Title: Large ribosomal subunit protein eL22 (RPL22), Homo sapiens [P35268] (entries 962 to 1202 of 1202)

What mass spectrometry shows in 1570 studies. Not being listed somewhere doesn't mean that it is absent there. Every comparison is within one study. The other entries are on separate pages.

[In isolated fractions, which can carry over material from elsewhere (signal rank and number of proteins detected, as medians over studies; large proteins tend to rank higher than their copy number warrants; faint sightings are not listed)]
K562 cells, mitochondria insoluble fraction: #230 of 2700 (1 study)
U2OS cells, nucleus: #210 of 2300 (2 studies, 210 to 220)
apoptotic bodies, extracellular vesicles: #210 of 2200 (1 study)
endothelial cells, extracellular vesicles: #150 of 1100 (1 study)
HAP1 cells, mitochondria: #240 of 2700 (1 study)
pancreatic stellate cells, culture medium: #210 of 2100 (1 study)
melanoma cells, 40S ribosomal subunits: #100 of 460 (1 study)
RPE1 cells, DNA-protein cross-links: #220 of 2200 (1 study)
liver, RIPA-insoluble fraction: #200 of 1600 (1 study)
activated naive B cells, organelles: #110 of 470 (1 study)
SU-DHL-5 cells, chromatin: #300 of 3400 (1 study)
T128 cells, cell surface: #270 of 2800 (1 study)
HEK293 cells, nucleoplasm: #320 of 3700 (2 studies, 120 to 520)
HEK293 cells, cytosol: #310 of 3500 (1 study)
AC16 cells, extracellular vesicles: #240 of 2000 (1 study)
Jurkat cells, extracellular vesicles: #350 of 4100 (2 studies, 240 to 470)
glioblastoma cells, mitochondria-associated membranes: #480 of 7500 (1 study)
KG-1a cells, SMA-resistant membranes: #290 of 2700 (1 study)
HCT116 cells, membranes: #350 of 3800 (1 study)
MM.1S cells, cell surface: #310 of 2900 (1 study)
U937 cells, culture medium: #260 of 2100 (1 study)
frontal cortex, sarkosyl-insoluble fraction: #260 of 2100 (1 study)
virions (Human betaherpesvirus 5 with Homo sapiens): #280 of 2300 (2 studies, 270 to 280)
AGS cells, extracellular vesicles (Homo sapiens with Helicobacter pylori): #230 of 1600 (1 study)
liver, RIPA-soluble fraction: #280 of 2200 (1 study)
breast cancer bone metastatic cells, Dact1 condensates: #190 of 1100 (1 study)
HEK293 cells, mitochondria: #330 of 3100 (6 studies, 37 to 900)
J82 cells, extracellular matrix: #120 of 430 (1 study)
keratinocytes, culture medium: #200 of 1200 (1 study)
neuroblastoma tumoroids, culture medium: #210 of 1200 (1 study)
KE-37 cells, centrosomes: #330 of 3000 (1 study)
fibroblasts, organelles: #500 of 6700 (1 study)
AGS cells, extracellular vesicles: #230 of 1400 (1 study)
fibroblasts, organelles (Homo sapiens with Murine respirovirus): #510 of 6700 (1 study)
MDA-MB-231 cells, culture medium: #230 of 1400 (2 studies, 23 to 440)
RPE-1 cells, cell-derived extracellular matrix: #220 of 1200 (1 study)
neuroblastoma xenograft, plasma membrane: #420 of 4300 (1 study)
THP-1 macrophages, culture medium: #200 of 970 (3 studies, 28 to 350)
iPSC-derived motor neurons, synaptosomes: #370 of 3300 (1 study)
K562 cells, lysosomes: #400 of 3700 (1 study)
brain microvascular endothelial cells, extracellular vesicles: #310 of 2200 (2 studies, 180 to 440)
lung, insoluble fraction: #250 of 1400 (1 study)
HCT116 cells, nucleus: #400 of 3500 (3 studies, 260 to 580)
rhabdomyosarcoma cells, membranes: #450 of 4500 (1 study)
iPSC-derived astrocytes, extracellular vesicles: #410 of 3600 (1 study)
myeloma plasma cells, cell surface: #310 of 2000 (1 study)
16HBE14o- cells, extracellular vesicles: #200 of 830 (1 study)
MIA PaCa-2 cells, membranes: #340 of 2300 (1 study)
prostate cancer cells, culture medium: #430 of 3600 (2 studies, 76 to 790)
L363 cells, cell surface: #390 of 3000 (1 study)
angular gyrus, sarkosyl-insoluble fraction: #640 of 7500 (1 study)
K562 cells, mitochondria soluble fraction: #360 of 2200 (1 study)
MEG-01 cells, secretome: #380 of 2300 (1 study)
HT-1197 cells, amyloid fraction: #300 of 1500 (1 study)
lung, soluble fraction: #380 of 2300 (1 study)
aorta, anion exchange late peak: #330 of 1700 (1 study)
AMO-1 cells, cell surface: #420 of 2600 (3 studies, 370 to 460)
MCF10A cells, extracellular vesicles: #380 of 2100 (1 study)
Jurkat cells, SMA-resistant membranes: #320 of 1500 (1 study)
pancreatic cancer stem cells, culture medium: #320 of 1400 (1 study)
ARPE-19 cells, late endosomes: #420 of 2400 (1 study)
HAP1 cells, nucleus: #430 of 2400 (1 study)
MOLM-14 cells, extracellular vesicles: #460 of 2800 (1 study)
HL-60 cells, SMA-resistant membranes: #320 of 1400 (1 study)
IMR-90 cells, lysosomes: #320 of 1300 (1 study)
HD-MB03 cells, nucleus: #420 of 2200 (1 study)
ARH-77 cells, cell surface: #450 of 2500 (1 study)
K562 cells, mitochondria: #510 of 3100 (1 study)
fibroblasts, mitochondria: #450 of 2300 (1 study)
cerebral cortex, microvessels: #720 of 6100 (1 study)
fetal cortex cerebroids, cellular CHAPS-soluble fraction: #500 of 2700 (1 study)
U2OS cells, mitochondrial membranes: #580 of 3600 (1 study)
induced pluripotent stem cells, culture medium: #390 of 1600 (1 study)
HaCaT cells, culture medium: #360 of 1300 (1 study)
liver, microsomes: #630 of 3800 (1 study)
RPMI 8226 cells, cell surface: #550 of 2900 (2 studies, 530 to 570)
HEK293T cells, microsomes: #820 of 6400 (1 study)
HUVEC, culture medium: #580 of 3100 (1 study)
KBM-7 cells, chromatin: #600 of 3200 (1 study)
HCT116 cells, cytoplasm: #600 of 3200 (1 study)
REH cells, nucleus: #390 of 1400 (1 study)
MDA-MB-231 cells, extracellular vesicles: #500 of 2000 (3 studies, 220 to 520)
blood plasma, depleted of abundant proteins: #520 of 2200 (1 study)
HEK293T cells, gel filtration complex fractions: #440 of 1500 (1 study)
HCT116 cells, extracellular vesicles: #480 of 1800 (1 study)
NCI-H358 tumoroids, extracellular matrix extract: #560 of 2500 (1 study)
RS4;11 cells, cell surface: #580 of 2600 (1 study)
EBV B lymphoblastoid cells, cell surface: #600 of 2700 (1 study)
liver, low-speed pellet: #690 of 3600 (1 study)
HEK293 cells, soluble fraction: #760 of 4300 (1 study)
fetal cortex cerebroids, soluble ECM fraction: #620 of 2800 (1 study)
LS1034 cells, culture medium: #880 of 5700 (1 study)
pancreatic ductal adenocarcinoma cells, secretome: #660 of 3100 (1 study)
HUVEC, extracellular matrix deposit: #500 of 1700 (1 study)
myoblasts, membranes: #670 of 3000 (1 study)
HIPEC cells, extracellular vesicles (Homo sapiens with Human betaherpesvirus 5): #590 of 2300 (1 study)
HEK293T cells, FUS droplets: #600 of 2400 (1 study)
aorta, whole extract: #570 of 2000 (1 study)
colorectal cancer organoids, culture medium: #800 of 3700 (1 study)
mesenchymal stromal cells, extracellular vesicles: #610 of 2200 (1 study)
HEK293 cells, culture medium: #660 of 2500 (1 study)
HCT116 cells, culture medium: #650 of 2400 (1 study)
MRC-5 cells, membranes: #740 of 2800 (1 study)
ASC52telo cells, extracellular vesicles: #860 of 3700 (1 study)
trophectoderm stem cells, extracellular vesicles: #680 of 2300 (1 study)
fibroblasts, nucleus (Homo sapiens with Murine respirovirus): #1200 of 6600 (1 study)
fibroblasts, nucleus: #1200 of 6600 (1 study)
HEK293T cells, extracellular vesicles: #840 of 3400 (2 studies, 660 to 1000)
SK-BR-3 cells, membranes: #730 of 2500 (1 study)
metastatic melanoma tissue, extracellular vesicles: #1200 of 6000 (1 study)
LAPC-4 cells, extracellular vesicles: #1100 of 5600 (1 study)
HEK293T cells, lysosomes: #790 of 2700 (1 study)
KM12L4a cells, culture medium: #790 of 2700 (1 study)
PC-3 cells, extracellular vesicles: #960 of 3600 (1 study)
Huh7 cells, nucleus: #1100 of 4200 (1 study)
bronchial epithelial cells, mucus: #1100 of 4000 (1 study)
angular gyrus, Sarkosyl-soluble fraction: #1200 of 4000 (1 study)
Huh7 cells, cytoplasm: #1500 of 5700 (1 study)
IMR-90 cells, soluble fraction: #1700 of 7100 (1 study)

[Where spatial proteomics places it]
ribosome: Flp-In 293 cells, U2OS cells, SGBS adipocytes, THP-1 cells, iNeurons, CFBE41o- cells

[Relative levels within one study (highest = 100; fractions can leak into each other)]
induced pluripotent stem cells 100, neural progenitor cells 68, cortical neurons 28
hepatocytes 100, hepatic stellate cells 68, liver sinusoidal endothelial cells 52, Kupffer cells 28
induced pluripotent stem cells 100, HT-29 cells 86, RKO cells 53
EBV B lymphoblastoid cells cell surface 100, RS4;11 cells cell surface 92, BEL-1 cells cell surface 71, REH cells cell surface 60, down to SEM cells cell surface 35
U-937 cells 100, UT-7 cells 77, Mono-Mac-6 cells 72, MV4-11 cells 72, down to ML-2 cells 24
KYSE-270 cells 100, SU.86.86 cells 98, TT cells 37, COR-L24 cells 37
medial ganglionic eminence 100, cerebral cortex 100, lateral ganglionic eminence 78, dorsal subventricular zone 68, down to cerebellar white matter 46
fractions of trophectoderm stem cells: nanovesicles 100, whole 41, extracellular vesicles 11
K562 cells 100, HepG2 cells 83, U2OS cells 73, HEK293 cells 65, down to LNCaP cells 1
pancreatic stellate cells 100, PANC-1 and stellate cell co-culture 30, PANC-1 cells 24
NIH:OVCAR-3 cells 100, ES-2 cells 80, SK-OV-3 cells 78, OVSAHO cells 78, down to IGROV1 cells 50
bone marrow reticulocytes 100, reticulocytes 25
fractions of HEK293T cells: microsomes 100, whole 22, REEP5-positive ER membrane vesicles 3
fractions of HEK293T cells: microsomes 100, whole 21, SEC61b-positive ER membrane vesicles 9
fractions of MDA-MB-231 cells: blebbisomes 100, large extracellular vesicles 58, motile vesicles 45, small extracellular vesicles 29

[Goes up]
PeS-9 (4 µM, 48 h) vs DMSO vehicle, in human 22Rv1 prostate cancer cells: 1.9-fold (n=3)
CR-1-31-B (10 nM, 36 h) vs DMSO, in human A375 melanoma cells: 1.6-fold (n=4)
CR-1-31-B (10 nM, 36 h) vs DMSO, in BRAF-inhibitor-resistant human A375R melanoma cells selected with PLX4032: 1.5-fold (n=4)
EBV infection (2 days) vs uninfected, in primary B cells isolated from human peripheral blood and cultured: 1.3-fold (n=3)
EBV infection (4 days) vs uninfected, in primary B cells isolated from human peripheral blood and cultured: 1.5-fold (n=3)
EBV infection (7 days) vs uninfected, in primary B cells isolated from human peripheral blood and cultured: 1.4-fold (n=3)
EBV infection (14 days) vs uninfected, in primary B cells isolated from human peripheral blood and cultured: 1.4-fold (n=3)
EBV infection (28 days) vs uninfected, in primary B cells isolated from human peripheral blood and cultured: 1.5-fold (n=3)
7 days storage vs immediate processing, citrate tube, in large extracellular vesicles isolated from blood plasma of healthy adults: 4.6-fold (n=3)
CHIR99021 vs untreated, in concentrated conditioned medium of human bone marrow-derived multipotent stromal cells cultured in serum-free medium: 1.5-fold (n=4)
bone marrow (immature) reticulocytes vs circulating reticulocytes, in human bone marrow reticulocytes vs human circulating reticulocytes isolated from peripheral blood: 3.4-fold (n=4)
triple-negative breast tumor vs matched adjacent non-tumor tissue, in surgically resected breast tissue from patients with triple-negative breast cancer: 2.7-fold (n=9)
RS-35d (20 µM, 24 h) vs DMSO vehicle, in human BxPC-3 pancreatic ductal adenocarcinoma cells: 4.3-fold (n=3)
48 h after BCR stimulation vs before stimulation, in primary chronic lymphocytic leukemia B cells from peripheral blood of patients, cultured ex vivo: 1.6-fold (n=6)
96 h after BCR stimulation vs before stimulation, in primary chronic lymphocytic leukemia B cells from peripheral blood of patients, cultured ex vivo: 1.8-fold (n=6)
MARCHF6 knockout vs non-targeting control, in human HEK293T cells: 1.4-fold (n=3)
HNF4A DNA-binding domain deletion vs wild type, at day 16, in immature hepatocytes (day 16 of differentiation) derived from human embryonic stem cells: 1.6-fold (n=4)
formic acid vs water resuspension of the pellet, in proteinase K-resistant amyloid-enriched pellet from human HT1197 bladder cancer cells: 4.5-fold (n=3)
JC polyomavirus infection (day 14) vs mock infection, in small extracellular vesicles from the supernatant of human iPSC-derived astrocytes: 1.8-fold (n=4)
JC polyomavirus infection (day 21) vs mock infection, in small extracellular vesicles from the supernatant of human iPSC-derived astrocytes: 1.6-fold (n=4)
polyomavirus BK nephropathy vs stable graft function control, in formalin-fixed paraffin-embedded kidney transplant biopsies from patients: 3.3-fold (n=5, technical repeats)
fibrotic uninvolved airways vs non-fibrotic control airways, in airway cells laser-microdissected from human lung tissue sections: 2.2-fold (n=6)
fibrotic honeycomb airways vs non-fibrotic control airways, in airway cells laser-microdissected from human lung tissue sections: 2.1-fold (n=6)
palbociclib (7 days) vs DMSO, in serum-free culture medium of human MDA-MB-231 breast cancer cells: 1.5-fold (n=3)
formalin-fixed paraffin-embedded vs fresh frozen preservation, in WHO grade I meningioma tumour tissue from patients: 3.1-fold (n=8)
formic acid vs water resuspension of the pellet, in proteinase K-resistant amyloid-enriched pellet from human RT4 bladder cancer cells: 6.3-fold (n=3)
1 nM R1881 for 14 h vs DMSO, in human VCaP prostate cancer cells after 2 days in hormone-deprived medium: 1.5-fold (n=3)

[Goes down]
prototypic OROV BeAn infection vs mock, in brain organoids derived from human induced pluripotent stem cells: 1.8-fold (n=3)
novel reassortant OROV infection vs mock, in brain organoids derived from human induced pluripotent stem cells: 1.7-fold (n=3)
tazemetostat vs DMSO, wild-type HIV-1 infection, in human CD4+ T cells infected in vitro with wild-type HIV-1: 1.7-fold (n=6)
TWS119 (7 µmol/L) vs DMSO, in chronically stimulated human primary CD8+ T cells expanded in culture: 2.6-fold (n=3)
day 25 vs day 0 of differentiation, in human cerebral organoids derived from stem cells: 1.4-fold (n=4)
day 43 vs day 0 of differentiation, in human cerebral organoids derived from stem cells: 1.5-fold (n=4)
day 70 vs day 0 of differentiation, in human cerebral organoids derived from stem cells: 1.7-fold (n=4)
day 120 vs day 0 of differentiation, in human cerebral organoids derived from stem cells: 1.6-fold (n=4)
neurons vs neural progenitor cells, in cortical neurons differentiated from human induced pluripotent stem cells vs neural progenitor cells differentiated from human induced pluripotent stem cells: 2.2-fold (n=6)
cortical organoids (IDMA medium) vs undifferentiated iPSCs, in 10-week cortical organoids differentiated from human induced pluripotent stem cells vs human induced pluripotent stem cells (UCLiOO017-A-1 line): 6.6-fold (n=3)
90 days of differentiation vs undifferentiated stem cells, in human neocortex-derived neuroepithelial stem cell cultures: 1.7-fold (n=3)
neoplastic parenchyma vs histologically healthy acinar parenchyma, in microdissected parenchymal regions of pancreas from pancreatic ductal adenocarcinoma patients: 1.9-fold (n=9)
day 11 vs day 7 of culture, in human hematopoietic stem cells cultured ex vivo: 1.6-fold (n=4)
day 12 of hepatogenic differentiation vs day 0 undifferentiated, in human induced pluripotent stem cells undergoing hepatogenic differentiation: 1.8-fold (n=4)
day 12 of HC3X differentiation vs day 0 undifferentiated, in human induced pluripotent stem cells undergoing hepatogenic differentiation: 1.8-fold (n=4)
day 20 of HC3X differentiation vs day 0 undifferentiated, in human induced pluripotent stem cells undergoing hepatogenic differentiation: 2-fold (n=4)
poliovirus (3 h) vs mock, in polysomes isolated from human Huh7 cells: 2.4-fold (n=3)
poliovirus (4 h) vs mock, in polysomes isolated from human Huh7 cells: 1.9-fold (n=3)
induced hepatocytes vs iPSCs, both control, in induced hepatocytes differentiated from human iPSCs in culture vs human induced pluripotent stem cells: 1.5-fold (n=5)
Ngn2-induced neurons (18 days) vs hiPSCs, in human hiPSC-derived Ngn2-induced neurons vs human hiPSCs: 3-fold (n=2)
day 1 vs day 0 of neuronal differentiation, in H9 human embryonic stem cells differentiating into induced neurons by NGN2 induction: 1.6-fold (n=2)
day 2 vs day 0 of neuronal differentiation, in H9 human embryonic stem cells differentiating into induced neurons by NGN2 induction: 1.9-fold (n=2)
day 4 vs day 0 of neuronal differentiation, in H9 human embryonic stem cells differentiating into induced neurons by NGN2 induction: 2.4-fold (n=2)
day 6 vs day 0 of neuronal differentiation, in H9 human embryonic stem cells differentiating into induced neurons by NGN2 induction: 2-fold (n=2); this study has 3 more such comparisons
9 days of differentiation vs undifferentiated iPSCs, in human iPSC-derived NGN2-induced glial-free excitatory neurons (igNeurons) differentiated from iPSCs: 3.8-fold (n=3)
day 40 neurons vs undifferentiated iPSCs, in human iPSC-derived NGN2-induced glial-free excitatory neurons (igNeurons) differentiated from iPSCs: 7.2-fold (n=3)
day 7 of neuronal induction vs undifferentiated iPSCs, in human iPSC-derived cells carrying doxycycline-inducible NGN2, cultured feeder-free: 2.2-fold (n=3)
day 14 of neuronal induction vs undifferentiated iPSCs, in human iPSC-derived cells carrying doxycycline-inducible NGN2, cultured feeder-free: 1.8-fold (n=3)
day 60 vs day 5 of maturation, cTnC D65A mutant, in human iPSC-derived cardiomyocytes: 1.8-fold (n=3)
day 17 of differentiation vs day 0, in human induced pluripotent stem cells differentiated into keratinocytes in culture: 1.7-fold (n=5)
day 5 vs day 0 of doxycycline-induced NGN3 differentiation, in human NGN3-inducible iPSC-derived neurons (NGN3m line) differentiated in culture: 2.1-fold (n=3)
day 5 vs day 3 of doxycycline-induced NGN3 differentiation, in human NGN3-inducible iPSC-derived neurons (NGN3m line) differentiated in culture: 1.5-fold (n=3)
day 9 of differentiation vs day 0 iPSCs, in human Ff-I01 iPSCs differentiated into hepatocyte-like cells in 2D culture: 1.5-fold (n=3)
day 11 of differentiation vs day 0 iPSCs, in human Ff-I01 iPSCs differentiated into hepatocyte-like cells in 2D culture: 1.3-fold (n=3)
day 13 of differentiation vs day 0 iPSCs, in human Ff-I01 iPSCs differentiated into hepatocyte-like cells in 2D culture: 1.6-fold (n=3)
PMA vs untreated, in SNORD91A-inactivated cells, in human K562 cells with SNORD91A gene inactivated: 1.5-fold (n=4)
ATP6V1E1 knockdown vs non-targeting control, in lysosomes isolated by Lyso-IP from human K562 CRISPRi cells (total lysosomal extract): 1.5-fold (n=3)
LNCaP prostate cancer cells vs benign RWPE-1 cells, both in MEM, in human LNCaP prostate cancer cells vs human RWPE-1 benign prostate epithelial cells: 260-fold (n=3)
palbociclib (7 days) vs DMSO, in serum-containing medium, in human MDA-MB-231 breast cancer cells: 1.5-fold (n=2)
doxycycline-induced EWSR1-FLI1 knockdown vs untreated, in human MHH-ES-1 Ewing sarcoma cells with doxycycline-inducible EWSR1-FLI1 shRNA: 1.5-fold (n=3)
day 21 neural stem cells vs day 0 iPSCs, in 3D neural stem cell spheroids derived from human SBAD2 iPSCs by neural induction vs human SBAD2 induced pluripotent stem cells: 1.7-fold (n=5)
pancreatic ductal adenocarcinoma vs normal, in formalin-fixed paraffin-embedded pancreas tissue from people: 2.8-fold (n=9)
5 uM brequinar (7 days) vs DMSO, in human PaTu-8902 pancreatic cancer cells: 1.8-fold (n=3)
day 8 vs day 0 of neuronal induction, 2D culture, in human ReNcell neural stem cells differentiated into neurons: 1.5-fold (n=2)
day 18 vs day 0 of neuronal induction, 2D culture, in human ReNcell neural stem cells differentiated into neurons: 1.5-fold (n=2)
retinoic acid then retinoic acid plus TPA in 10% FBS for 6 days vs undifferentiated, in human SH-SY5Y neuroblastoma cells: 1.8-fold (n=3)
retinoic acid then retinoic acid plus TPA in 3% FBS for 6 days vs undifferentiated, in human SH-SY5Y neuroblastoma cells: 1.6-fold (n=3)
differentiation for 10 days vs undifferentiated, wild type, in human SH-SY5Y neuroblastoma cells: 1.5-fold (n=3)
2 days after wounding vs 1 day after wounding, in full-thickness skin biopsies from leg wounds of healthy older adults: 1.7-fold (n=14)
PIK3R2 siRNA vs nonspecific siRNA, in human SKOV3 ovarian cancer cells: 2-fold (n=3)
Sertoli cell only syndrome vs obstructive azoospermia with normal spermatogenesis, in formalin-fixed paraffin-embedded testis biopsies from men with azoospermia: 1.6-fold (n=9)
U266 EVs vs MM.1s EVs, in extracellular vesicles from human U266 multiple myeloma cells vs extracellular vesicles from human MM.1s multiple myeloma cells: 2.4-fold (n=3)
DON vs untreated, in human U937 promonocytic cells: 1.3-fold (n=3)
DON plus prostratin vs untreated, in human U937 promonocytic cells: 1.4-fold (n=3)

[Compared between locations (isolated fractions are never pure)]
late vs early endosomes, infected without amphotericin B, in Homo sapiens A549 cells: 1.6-fold lower (n=3)
primary adipocytes vs stromal vascular fraction, in Homo sapiens: 1.5-fold lower (n=7)
membrane/organelle fraction vs cytosol, resting cells, in Homo sapiens CD4+ T cells: 1.9-fold lower (n=3)
isolated cerebral vessels vs bulk cortical tissue, in cortical brain tissue of healthy adult humans: 2.3-fold higher (n=4)
nucleus vs cytoplasm in mock-infected cells, in Homo sapiens cultured cells: 4.2-fold higher (n=4)
cultured fibroblasts vs cultured keratinocytes, in Homo sapiens: 2.5-fold lower (n=5)
fibroblastic foci vs IPF alveoli, in laser-capture microdissected formalin-fixed lung tissue from humans: 1.6-fold lower (n=12)
microsomes vs cell lysate, in human HEK293T cells expressing cleavable epitope-tagged REEP5: 4.4-fold higher (n=3)
microsomes vs cell lysate, in human HEK293T cells expressing cleavable epitope-tagged SEC61b: 4.7-fold higher (n=3)
neurites vs somata, wild-type ZNF804A, in Homo sapiens iPSC-derived cortical neurons: 1.6-fold lower (n=5)
30,000 g pellet vs 10,000 g pellet, in extracellular vesicles from conditioned medium of human Jurkat cells: 1.5-fold lower (n=3)
100,000 g pellet vs 10,000 g pellet, in extracellular vesicles from conditioned medium of human Jurkat cells: 1.9-fold lower (n=3)
liver sinusoidal endothelial cells vs hepatocytes, in Homo sapiens: 1.9-fold lower (n=3)
low-density vs normal-density neutrophils, both from G-CSF-treated donors, in Homo sapiens: 2.1-fold higher (n=6)
MoVes vs small EVs, in extracellular vesicles from human MDA-MB-231 breast cancer cells: 1.6-fold higher (n=3)
islets vs exocrine tissue, non-pregnant, in Homo sapiens: 2.3-fold lower (n=6)
PC3 vs 22RV1 cells, both vehicle controls in full medium, in Homo sapiens: 3.3-fold higher (n=2)
RKO cells vs iPSCs, in Homo sapiens: 1.9-fold lower (n=3)
SCC-25 cells vs HSC-6 cells, in Homo sapiens: 1.5-fold higher (n=3)
skull vs vertebra, in Homo sapiens: 1.7-fold lower (n=15)
small extracellular vesicles vs cell lysate, in human SW480 colorectal cancer cells: 5.2-fold lower (n=3)
large extracellular vesicles vs cell lysate, in human SW480 colorectal cancer cells: 3.3-fold lower (n=3)
large extracellular vesicles vs cell lysate, in human SW620 colorectal cancer cells: 6.1-fold lower (n=3)
extracellular vesicles vs whole cell lysate, in Homo sapiens trophectoderm stem cells: 3.5-fold lower (n=6)

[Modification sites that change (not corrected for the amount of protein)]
K10 acetylation (P35268): HDAC3 knockout with catalytically inactive HDAC3 vs wild type, in human HAP1 cells: 1.6-fold higher (n=3)